## Proteome changes in rat RCS chondrosarcoma cells treated with Torin1

Wild-type RCS cells, a rat chondrocyte line from the Swarm chondrosarcoma, were treated with Torin1 or left untreated. Torin1 is an ATP-competitive inhibitor of the mTOR kinase. It blocks mTORC1 and mTORC2, mimicking the loss of growth signalling seen in starvation, slowing growth and inducing autophagy. Whole-cell proteomes were measured label-free.

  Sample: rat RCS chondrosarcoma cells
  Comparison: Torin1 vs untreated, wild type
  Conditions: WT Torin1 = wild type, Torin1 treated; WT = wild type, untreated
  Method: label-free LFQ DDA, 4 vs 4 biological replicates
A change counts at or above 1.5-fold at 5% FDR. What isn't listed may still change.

Of 3183 proteins compared, 100 were higher and 119 lower in “WT Torin1” than in “WT”.

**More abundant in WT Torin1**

| gene name | accession | description | factor | replicates agreeing |
| --- | --- | --- | --- | --- |
| Col12a1 | A0A0G2KAJ7 | Collagen type XII alpha 1 chain | 3× | 4/4 |
| Basp1 | Q05175 | Brain acid soluble protein 1 | 2.8× | 4/4 |
| Sun2 | D3ZTT7 | Sad1 and UNC84 domain containing 2 | 2.6× | 4/4 |
| Fth1 | P19132 | Ferritin heavy chain | 2.6× | 4/4 |
| Ptgds | P22057 | Prostaglandin-H2 D-isomerase | 2.4× | 4/4 |
| Cspg4 | Q00657 | Chondroitin sulfate proteoglycan 4 | 2.2× | 4/4 |
| Kif20b | A0A0G2K7C2 | Kinesin-like protein | 2.2× | 4/4 |
| Ubtf | P25977 | Nucleolar transcription factor 1 | 2.2× | 4/4 |
| Sod1 | P07632 | Superoxide dismutase [Cu-Zn] | 2.1× | 4/4 |
| Gstp1 | P04906 | Glutathione S-transferase P | 2.1× | 4/4 |
| Pfdn5 | B5DFN4 | Prefoldin subunit 5 | 2× | 4/4 |
| Fam136a | B0BN94 | Protein FAM136A | 1.9× | 4/4 |
| Gm2a | Q6IN37 | GM2 ganglioside activator | 1.9× | 4/4 |
| Tgfb2 | Q07257 | Transforming growth factor beta-2 proprotein | 1.9× | 4/4 |
| Ptms | P04550 | Parathymosin | 1.9× | 4/4 |
| Diablo | Q5RK17 | Diablo IAP-binding mitochondrial protein | 1.9× | 4/4 |
| Plpbp | D3ZCA0 | Pyridoxal phosphate homeostasis protein | 1.9× | 4/4 |
| Capn6 | O88501 | Calpain-6 | 1.9× | 4/4 |
| Nucb2 | Q9JI85 | Nucleobindin-2 | 1.8× | 4/4 |
| Ndufb8 | B2RYS8 | NADH dehydrogenase [ubiquinone] 1 beta subcomplex subunit 8, mitochondrial | 1.8× | 4/4 |
| Cox5a | P11240 | Cytochrome c oxidase subunit 5A, mitochondrial | 1.8× | 4/4 |
| Irs1 | P35570 | Insulin receptor substrate 1 | 1.8× | 4/4 |
| H1-0 | P43278 | Histone H1.0 | 1.8× | 4/4 |
| Cald1 | Q62736 | Non-muscle caldesmon | 1.8× | 4/4 |
| Nt5e | P21588 | 5'-nucleotidase | 1.8× | 4/4 |
| Gpnmb | Q6P7C7 | Transmembrane glycoprotein NMB | 1.8× | 4/4 |
| Ptma | P06302 | Prothymosin alpha | 1.7× | 4/4 |
| Echs1 | P14604 | Enoyl-CoA hydratase, mitochondrial | 1.7× | 4/4 |
| Gaa | Q6P7A9 | Lysosomal alpha-glucosidase | 1.7× | 4/4 |
| Ecrg4 | D4A540 | Augurin | 1.7× | 4/4 |
| Mrps15 | Q5XI37 | Small ribosomal subunit protein uS15m | 1.7× | 4/4 |
| Dnajc5 | P60905 | DnaJ homolog subfamily C member 5 | 1.7× | 4/4 |
| Scamp1 | P56603 | Secretory carrier-associated membrane protein 1 | 1.7× | 4/4 |
| Golgb1 | G3V6A8 | Golgin B1 | 1.7× | 4/4 |
| Pgam1 | P25113 | Phosphoglycerate mutase 1 | 1.7× | 4/4 |
| Ttgn1 | P19814 | Trans-Golgi network integral membrane protein TGN38 | 1.7× | 4/4 |
| Ctsb | P00787 | Cathepsin B | 1.7× | 4/4 |
| Gba | B2RYC9 | Glucosylceramidase | 1.7× | 4/4 |
| Hmgb2 | P52925 | High mobility group protein B2 | 1.7× | 4/4 |
| Nup43 | B0BNB5 | LOC683983 protein | 1.7× | 4/4 |
| Banf1 | Q9R1T1 | Barrier-to-autointegration factor | 1.7× | 4/4 |
| C1qbp | O35796 | Complement component 1 Q subcomponent-binding protein, mitochondrial | 1.7× | 4/4 |
| Chchd3 | D3ZUX5 | Coiled-coil-helix-coiled-coil-helix domain containing 3 | 1.7× | 4/4 |
| Ndufs6 | P52504 | NADH dehydrogenase [ubiquinone] iron-sulfur protein 6, mitochondrial | 1.6× | 4/4 |
| Gpc1 | P35053 | Glypican-1 | 1.6× | 4/4 |
| Calm3/Calm2/Calm1 | P0DP31 | Calmodulin-3 | 1.6× | 4/4 |
| Cstb | P01041 | Cystatin-B | 1.6× | 4/4 |
| Uqcrfs1 | P20788 | Cytochrome b-c1 complex subunit Rieske, mitochondrial | 1.6× | 4/4 |
| Pgghg | D3ZY02 | Protein-glucosylgalactosylhydroxylysine glucosidase | 1.6× | 4/4 |
| Scarb2 | P27615 | Lysosome membrane protein 2 | 1.6× | 4/4 |
| Lsm8 | B2RZB6 |  | 1.6× | 4/4 |
| Eci1 | P23965 | Enoyl-CoA delta isomerase 1, mitochondrial | 1.6× | 4/4 |
| Vim | P31000 | Vimentin | 1.6× | 4/4 |
| Rexo4 | B1WBN4 | RNA exonuclease 4 | 1.6× | 4/4 |
| Mrpl12 | D3ZXF9 | Large ribosomal subunit protein bL12m | 1.6× | 4/4 |
| Etfb | Q68FU3 | Electron transfer flavoprotein subunit beta | 1.6× | 4/4 |
| Hint2 | D4AB01 | Histidine triad nucleotide binding protein 2 | 1.6× | 4/4 |
| Timm50 | D3ZJX5 | Mitochondrial import inner membrane translocase subunit TIM50 | 1.6× | 4/4 |
| Cnmd | O70367 | Leukocyte cell-derived chemotaxin 1 | 1.6× | 4/4 |
| Ppil3 | Q812D3 | Peptidyl-prolyl cis-trans isomerase-like 3 | 1.6× | 4/4 |
| Htatsf1 | D4A997 | 17S U2 SnRNP complex component HTATSF1 | 1.6× | 4/4 |
| Ssna1 | B2RZ20 | SS nuclear autoantigen 1 | 1.6× | 4/4 |
| Tpp1 | Q9EQV6 | Tripeptidyl-peptidase 1 | 1.6× | 4/4 |
| Ndufv2 | P19234 | NADH dehydrogenase [ubiquinone] flavoprotein 2, mitochondrial | 1.6× | 4/4 |
| Cirbp | P60825 | Cold-inducible RNA-binding protein | 1.6× | 4/4 |
| Ddx23 | G3V9M1 | RNA helicase | 1.6× | 4/4 |
| Arglu1 | Q5BJT0 | Arginine and glutamate-rich protein 1 | 1.6× | 4/4 |
| Mt-nd1 | P03889 | NADH-ubiquinone oxidoreductase chain 1 | 1.6× | 4/4 |
| Acadl | P15650 | Long-chain specific acyl-CoA dehydrogenase, mitochondrial | 1.6× | 4/4 |
| Marcks | P30009 | Myristoylated alanine-rich C-kinase substrate | 1.6× | 4/4 |
| Ddx56 | A0A0G2K0E0 | Probable ATP-dependent RNA helicase DDX56 | 1.6× | 4/4 |
| Chmp4b | M0RCH6 | Charged multivesicular body protein 4B | 1.6× | 4/4 |
| Hmgb1 | P63159 | High mobility group protein B1 | 1.5× | 4/4 |
| Pdhb | P49432 | Pyruvate dehydrogenase E1 component subunit beta, mitochondrial | 1.5× | 4/4 |
| Tes | Q2LAP6 | Testin | 1.5× | 2/2 |
| Plbd2 | Q4QQW8 | Putative phospholipase B-like 2 | 1.5× | 4/4 |
| Fuca2 | Q6AYS4 | Plasma alpha-L-fucosidase | 1.5× | 4/4 |
| Prdx3 | Q9Z0V6 | Thioredoxin-dependent peroxide reductase, mitochondrial | 1.5× | 4/4 |
| Fus | Q5PQK2 | Fus RNA binding protein | 1.5× | 4/4 |
| Gns | Q32KJ5 | N-acetylglucosamine-6-sulfatase | 1.5× | 4/4 |
| Rrp9 | B0BND5 | U3 small nucleolar RNA-interacting protein 2 | 1.5× | 4/4 |
| Gcsh | Q5I0P2 | Glycine cleavage system H protein, mitochondrial | 1.5× | 4/4 |
| Ahnak | A0A0G2JUA5 | AHNAK nucleoprotein | 1.5× | 4/4 |
| Isoc2 | Q5U3Z3 | Isochorismatase domain-containing protein 2 | 1.5× | 4/4 |
| Skp1 | Q6PEC4 | S-phase kinase-associated protein 1 | 1.5× | 4/4 |
| Cox5b | P12075 | Cytochrome c oxidase subunit 5B, mitochondrial | 1.5× | 4/4 |
| Cdc42bpb | Q7TT49 | Serine/threonine-protein kinase MRCK beta | 1.5× | 4/4 |
| Sumo2 | P61959 | Small ubiquitin-related modifier 2 | 1.5× | 4/4 |
| Lamp1 | P14562 | Lysosome-associated membrane glycoprotein 1 | 1.5× | 4/4 |
| Sdc4 | P34901 | Syndecan-4 | 1.5× | 4/4 |
| Grpel1 | P97576 | GrpE protein homolog 1, mitochondrial | 1.5× | 4/4 |
| Lsm3 | D4A7U6 | U6 snRNA-associated Sm-like protein LSm3 | 1.5× | 4/4 |
| Fahd1 | Q6AYQ8 | Oxaloacetate tautomerase FAHD1, mitochondrial | 1.5× | 4/4 |
| Susd5 | D3ZSC1 | Sushi domain containing 5 | 1.5× | 4/4 |
| H1f2 | A0A0G2K654 | H1.2 linker histone, cluster member | 1.5× | 4/4 |
| H1-5 | D3ZBN0 | Histone H1.5 | 1.5× | 4/4 |
| Cr1l | Q63135 | Complement component receptor 1-like protein | 1.5× | 3/3 |
| Aga | P30919 | N(4)-(Beta-N-acetylglucosaminyl)-L-asparaginase | 1.5× | 4/4 |

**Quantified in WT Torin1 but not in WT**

| gene | accession | name | replicates detected |
| --- | --- | --- | --- |
| Tcp11l2 | Q568Z0 | T-complex protein 11-like protein 2 | 4/4 |
| Mycbp | D4A7F2 |  | 4/4 |

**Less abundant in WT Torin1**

| symbol | protein id | protein | factor | replicates agreeing |
| --- | --- | --- | --- | --- |
| Gnpat | Q9ES71 | Dihydroxyacetone phosphate acyltransferase | 4.6× | 4/4 |
| Rrm2 | Q4KLN6 | Ribonucleoside-diphosphate reductase subunit M2 | 4.2× | 4/4 |
| Far1 | Q66H50 | Fatty acyl-CoA reductase 1 | 3.4× | 4/4 |
| Hsd17b4 | P97852 | Peroxisomal multifunctional enzyme type 2 | 2.9× | 4/4 |
| Ankrd52 | D4ACT4 | Ankyrin repeat domain 52 | 2.9× | 3/3 |
| Acox1 | P07872 | Peroxisomal acyl-coenzyme A oxidase 1 | 2.8× | 4/4 |
| Tk1 | M0RCX2 | Thymidine kinase | 2.5× | 4/4 |
| Prune1 | Q6AYG3 | Exopolyphosphatase PRUNE1 | 2.5× | 3/3 |
| Uck2 | Q9QYG8 | Uridine-cytidine kinase 2 | 2.4× | 4/4 |
| Agps | F1M9Q8 | Alkylglycerone-phosphate synthase | 2.3× | 3/3 |
| Mgp | P08494 | Matrix Gla protein | 2.3× | 4/4 |
| Hells | A0A0G2K7M6 | Proliferation-associated SNF2-like protein | 2.2× | 2/2 |
| Cox6a1 | P10818 | Cytochrome c oxidase subunit 6A1, mitochondrial | 2.2× | 4/4 |
| Kif21a | D4A1V5 | Kinesin-like protein | 2.1× | 4/4 |
| Kpna2 | Q6P6T9 | Importin subunit alpha | 2× | 4/4 |
| Usp32 | D3ZBB7 | Ubiquitin carboxyl-terminal hydrolase | 2× | 2/2 |
| Pxylp1 | Q66H78 | 2-phosphoxylose phosphatase 1 | 2× | 3/3 |
| Txndc9 | Q8K581 | Thioredoxin domain-containing protein 9 | 2× | 4/4 |
| Fry | A0A096MKB4 | FRY microtubule binding protein | 2× | 4/4 |
| Aasdhppt | B2RYJ4 | L-aminoadipate-semialdehyde dehydrogenase-phosphopantetheinyl transferase | 2× | 4/4 |
| Tmem263 | B2RZ08 | RGD1563325 protein | 1.9× | 3/3 |
| Inf2 | E9PT22 | Inverted formin-2 | 1.9× | 4/4 |
| Rrm1 | Q5U2Q5 | Ribonucleoside-diphosphate reductase | 1.9× | 4/4 |
| Zwilch | D3ZG58 | Protein zwilch | 1.9× | 4/4 |
| Mapre2 | Q3B8Q0 | Microtubule-associated protein RP/EB family member 2 | 1.9× | 3/3 |
| Dnaja1 | P63036 | DnaJ homolog subfamily A member 1 | 1.8× | 4/4 |
| Armc8 | F1M943 | Armadillo repeat-containing protein 8 | 1.8× | 4/4 |
| Ints7 | D4ADS6 | Integrator complex subunit 7 | 1.8× | 4/4 |
| Chmp7 | D4A7H9 | Charged multivesicular body protein 7 | 1.8× | 3/3 |
| Fam180a | D3Z9K6 | Family with sequence similarity 180, member A | 1.8× | 4/4 |
| Espl1 | D3ZDT7 | separase | 1.8× | 4/4 |
| Nat9 | B0BN73 |  | 1.8× | 4/4 |
| Ccn1 | Q9ES72 | CCN family member 1 | 1.8× | 4/4 |
| Higd1a | Q8VH49 | HIG1 domain family member 1A, mitochondrial | 1.8× | 4/4 |
| Usp47 | F1MAA1 | Ubiquitin carboxyl-terminal hydrolase | 1.8× | 4/4 |
| Abcf2 | A0A096MIV5 | ATP binding cassette subfamily F member 2 | 1.8× | 4/4 |
| Rpap1 | Q3T1I9 | RNA polymerase II-associated protein 1 | 1.8× | 4/4 |
| Klhl13 | F1LM44 | Kelch-like family member 13 | 1.8× | 4/4 |
| Cluh | A0A0U1RRV5 | Clustered mitochondria protein homolog | 1.8× | 4/4 |
| Faf1 | Q924K2 | FAS-associated factor 1 | 1.8× | 3/3 |
| Dnaaf5 | G3V943 | Dynein, axonemal, assembly factor 5 | 1.8× | 3/3 |
| Csde1 | P18395 | Cold shock domain-containing protein E1 | 1.8× | 4/4 |
| Appbp2 | A5HK05 | Amyloid protein-binding protein 2 | 1.8× | 3/3 |
| Slc35b1 | Q6V7K3 | Solute carrier family 35 member B1 | 1.7× | 4/4 |
| Grk2 | P26817 | Beta-adrenergic receptor kinase 1 | 1.7× | 2/2 |
| Thada | D3ZVT2 | tRNA (32-2'-O)-methyltransferase regulator THADA | 1.7× | 4/4 |
| Uhrf1 | Q7TPK1 | E3 ubiquitin-protein ligase UHRF1 | 1.7× | 4/4 |
| Nt5c2 | D3ZMY7 | Cytosolic purine 5'-nucleotidase | 1.7× | 4/4 |
| Naa35 | Q6DKG0 | N-alpha-acetyltransferase 35, NatC auxiliary subunit | 1.7× | 2/2 |
| Mat2a | P18298 | S-adenosylmethionine synthase isoform type-2 | 1.7× | 4/4 |
| Tfrc | Q99376 | Transferrin receptor protein 1 | 1.7× | 4/4 |
| Nfkb1 | Q63369 | Nuclear factor NF-kappa-B p105 subunit | 1.7× | 2/2 |
| Txndc15 | Q5BJT4 | Thioredoxin domain-containing protein 15 | 1.7× | 3/3 |
| Slc50a1 | D3ZH22 | Sugar transporter SWEET1 | 1.7× | 3/3 |
| Hectd1 | D3ZLS5 | E3 ubiquitin-protein ligase | 1.7× | 4/4 |
| Rps6ka1 | Q63531 | Ribosomal protein S6 kinase alpha-1 | 1.7× | 2/2 |
| Hgh1 | Q6AY79 | Protein HGH1 homolog | 1.7× | 4/4 |
| Trim47 | D3ZA22 | E3 ubiquitin-protein ligase TRIM47 | 1.7× | 4/4 |
| Btf3 | Q5U3Y8 | Transcription factor BTF3 | 1.7× | 4/4 |
| Casp3 | P55213 | Caspase-3 | 1.7× | 4/4 |
| Soat1 | O70536 | Sterol O-acyltransferase 1 | 1.7× | 4/4 |
| Usp19 | Q6J1Y9 | Ubiquitin carboxyl-terminal hydrolase 19 | 1.7× | 4/4 |
| Wdr6 | Q5XFW6 | tRNA (34-2'-O)-methyltransferase regulator WDR6 | 1.6× | 3/3 |
| Birc6 | F1LY70 | Baculoviral IAP repeat-containing 6 | 1.6× | 4/4 |
| Eif2b4 | Q63186 | Translation initiation factor eIF2B subunit delta | 1.6× | 4/4 |
| Trappc11 | D3ZHI8 | Trafficking protein particle complex subunit 11 | 1.6× | 4/4 |
| Edf1 | P69736 | Endothelial differentiation-related factor 1 | 1.6× | 4/4 |
| Kcmf1 | A0A0G2JX46 | E3 ubiquitin-protein ligase KCMF1 | 1.6× | 4/4 |
| Tfdp1 | A0A0G2JXN0 | Transcription factor | 1.6× | 4/4 |
| Cdk4 | P35426 | Cyclin-dependent kinase 4 | 1.6× | 4/4 |
| Lonp2 | Q3MIB4 | Lon protease homolog 2, peroxisomal | 1.6× | 4/4 |
| Prpf38b | Q6AXY7 | Pre-mRNA-splicing factor 38B | 1.6× | 4/4 |
| Scyl1 | Q5M9F8 | N-terminal kinase-like protein | 1.6× | 4/4 |
| Prex1 | D3ZS72 | Phosphatidylinositol-3,4,5-trisphosphate-dependent Rac exchange factor 1 | 1.6× | 4/4 |
| Dnmt1 | Q9Z330 | DNA (cytosine-5)-methyltransferase 1 | 1.6× | 4/4 |
| Llph | B0BN98 | Protein LLP homolog | 1.6× | 2/2 |
| Shcbp1 | A0A0G2K2J0 | SHC SH2 domain-binding protein 1 | 1.6× | 4/4 |
| Csnk1a1 | P97633 | Casein kinase I isoform alpha | 1.6× | 4/4 |
| Myh9 | Q62812 | Myosin-9 | 1.6× | 4/4 |
| Ilvbl | D4ACG2 | 2-hydroxyacyl-CoA lyase 2 | 1.6× | 4/4 |
| Wbp2 | Q8R478 | WW domain-binding protein 2 | 1.6× | 4/4 |
| Nck2 | D4A3M8 | Cytoplasmic protein | 1.6× | 4/4 |
| Sqle | P52020 | Squalene monooxygenase | 1.6× | 4/4 |
| Htatip2 | A0A0G2QC15 | Protein HTATIP2 | 1.6× | 4/4 |
| Baiap2l1 | Q3KR97 | BAR/IMD domain-containing adapter protein 2-like 1 | 1.6× | 4/4 |
| Ckap5 | F1M949 | Cytoskeleton-associated protein 5 | 1.6× | 4/4 |
| Tpgs1 | D4A463 | Tubulin polyglutamylase complex subunit 1 | 1.5× | 2/2 |
| Phldb1 | D3ZNS1 | Pleckstrin homology-like domain, family B, member 1 | 1.5× | 4/4 |
| Chm | P37727 | Rab proteins geranylgeranyltransferase component A 1 | 1.5× | 3/3 |
| Rab21 | Q6AXT5 | Ras-related protein Rab-21 | 1.5× | 4/4 |
| Primpol | D4A8C0 | DNA-directed primase/polymerase protein | 1.5× | 2/2 |
| Desi1 | Q4KM30 | Desumoylating isopeptidase 1 | 1.5× | 3/3 |
| Nxn | D4A0M2 | Nucleoredoxin | 1.5× | 4/4 |
| Edc3 | F1M7Z1 | Enhancer of mRNA-decapping protein 3 | 1.5× | 4/4 |
| Actr10 | Q5M9F7 | Actin-related protein 10 | 1.5× | 4/4 |
| Dnajb1 | B0K030 | DnaJ (Hsp40) homolog, subfamily B, member 1 (Predicted), isoform CRA_b | 1.5× | 4/4 |
| Necap1 | P69682 | Adaptin ear-binding coat-associated protein 1 | 1.5× | 4/4 |
| Cdan1 | D4A1U4 | Codanin 1 | 1.5× | 4/4 |
| Tmem33 | Q9Z142 | Transmembrane protein 33 | 1.5× | 4/4 |
| Ubr5 | Q62671 | E3 ubiquitin-protein ligase UBR5 | 1.5× | 4/4 |
| Acaa1a/Acaa1b | P21775 | 3-ketoacyl-CoA thiolase A, peroxisomal | 1.5× | 4/4 |
| Hspa13 | O35162 | Heat shock 70 kDa protein 13 | 1.5× | 4/4 |
| Gpcpd1 | Q80VJ4 | Glycerophosphocholine phosphodiesterase GPCPD1 | 1.5× | 3/3 |
| Drg2 | A0A0G2KAI8 | Developmentally regulated GTP binding protein 2 | 1.5× | 4/4 |
| Rpl35a | P04646 | Large ribosomal subunit protein eL33 | 1.5× | 4/4 |
| Eif3e | Q641X8 | Eukaryotic translation initiation factor 3 subunit E | 1.5× | 4/4 |
| Heatr5a | F1LSK5 | HEAT repeat containing 5A | 1.5× | 4/4 |
| Rbm3 | Q925G0 | RNA-binding protein 3 | 1.5× | 4/4 |
| Eif3l | G3V7G9 | Eukaryotic translation initiation factor 3 subunit L | 1.5× | 4/4 |
| Trip13 | Q5XHZ9 | Pachytene checkpoint protein 2 homolog | 1.5× | 4/4 |
| Syap1 | F7F350 | Synapse-associated protein 1 | 1.5× | 4/4 |
| Ubr2 | A0A0G2K1U4 | E3 ubiquitin-protein ligase | 1.5× | 4/4 |
| Csnk1d | Q06486 | Casein kinase I isoform delta | 1.5× | 3/3 |
| Irf3 | Q5XIB0 | Interferon regulatory factor 3 | 1.5× | 3/3 |
| Cers2 | G3V8V4 | Ceramide synthase 2 | 1.5× | 4/4 |
| Lypla1 | P70470 | Acyl-protein thioesterase 1 | 1.5× | 4/4 |
| LOC100911860 | D3ZL95 | Ubiquitin carboxyl-terminal hydrolase | 1.5× | 4/4 |

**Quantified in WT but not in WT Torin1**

| gene name | protein id | description | replicates detected |
| --- | --- | --- | --- |
| Sema4c | D4A9J3 | Semaphorin-4C | 4/4 |
| Nisch | Q4G017 | Nischarin | 4/4 |

Several peroxisomal enzymes of ether-lipid synthesis and fatty-acid oxidation fall with Torin1: Gnpat, Far1, Agps, Acox1 and Hsd17b4. Proliferation-linked nucleotide-synthesis proteins also fall, including Rrm2, Rrm1, Tk1 and Uck2. Irs1 rises, in line with relief of the mTORC1–S6K feedback that normally promotes its degradation, and some lysosomal proteins such as Scarb2, Gm2a and Gpnmb increase.